## Isca1 – Iron-sulfur cluster assembly 1 homolog, mitochondrial, Rattus norvegicus

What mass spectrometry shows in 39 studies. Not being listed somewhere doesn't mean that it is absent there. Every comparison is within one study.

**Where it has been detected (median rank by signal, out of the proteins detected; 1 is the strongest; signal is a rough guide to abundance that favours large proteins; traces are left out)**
  primitive heart tube — rank 1600 of 7100 (1 study)
  cerebellar white matter — rank 1300 of 4900 (1 study)
  INS-1 832/13 cells — rank 1200 of 3200 (1 study)
  cerebellum molecular layer — rank 1600 of 5100 (1 study)
  left ventricle — rank 1800 of 5400 (1 study)
  atrial cardiomyocytes — rank 1700 of 4400 (1 study)
  right ventricle — rank 2000 of 5300 (1 study)
  left atrium — rank 2100 of 5600 (1 study)
  glomerulus — rank 2200 of 6200 (1 study)
  medial prefrontal cortex — rank 2000 of 4500 (1 study)
  spleen — rank 1600 of 2600 (1 study)
  right atrium — rank 2300 of 5700 (1 study)
  heart left ventricle — rank 1800 of 3300 (2 studies, 1400 to 2100)
  cardiomyocytes — rank 2100 of 4700 (2 studies, 2100 to 2200)
  heart ventricle — rank 1500 of 2100 (1 study)
  brain — rank 1900 of 3200 (4 studies, 1500 to 4500)
  heart — rank 2200 of 4300 (6 studies, 1100 to 2900)
  nucleus accumbens — rank 2800 of 5900 (2 studies, 2300 to 3300)
  INS-1E cells — rank 3700 of 10000 (1 study)
  hippocampus — rank 2800 of 5600 (5 studies, 2100 to 4200)
  INS-1 cells — rank 2600 of 5000 (1 study)
  heart primordium — rank 3300 of 7200 (1 study)
  lateral septum — rank 2400 of 3800 (1 study)
  spinal cord — rank 3000 of 5500 (2 studies, 2000 to 4000)
  kidney — rank 3500 of 7300 (3 studies, 1800 to 5200)
  neurointermediate lobe of pituitary — rank 3500 of 7400 (2 studies, 2800 to 4200)
  kidney tubules — rank 3200 of 5900 (1 study)
  frontal cortex — rank 3500 of 6700 (1 study)
  cultured neuronal cells — rank 4000 of 6300 (1 study)
  bone marrow mesenchymal stromal cells — rank 4800 of 7300 (1 study)

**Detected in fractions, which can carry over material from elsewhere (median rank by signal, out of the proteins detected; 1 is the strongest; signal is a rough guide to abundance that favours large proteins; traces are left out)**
  INS-1E cells, membranes — rank 2000 of 9300 (1 study)

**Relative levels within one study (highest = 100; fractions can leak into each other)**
  fractions of INS-1E cells: membranes 100, whole 44, nucleus 21, cytoplasm 4

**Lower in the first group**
  thapsigargin 200 nM (24 h) vs untreated [rat INS-1E insulinoma cells]: 1.4-fold (n=2)
  Tbx18 transduction vs GFP transduction [neonatal rat ventricular myocytes in culture]: 1.4-fold (n=5)

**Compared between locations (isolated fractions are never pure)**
  cytoplasm vs total lysate [Rattus norvegicus INS-1E cells]: 20-fold lower (n=3)
  membrane fraction vs total lysate [Rattus norvegicus INS-1E cells]: 1.8-fold higher (n=3)
  nucleus vs total lysate [Rattus norvegicus INS-1E cells]: 2.1-fold lower (n=3)
  skeletal muscle vs heart [Rattus norvegicus]: 2.4-fold higher (n=8, technical repeats)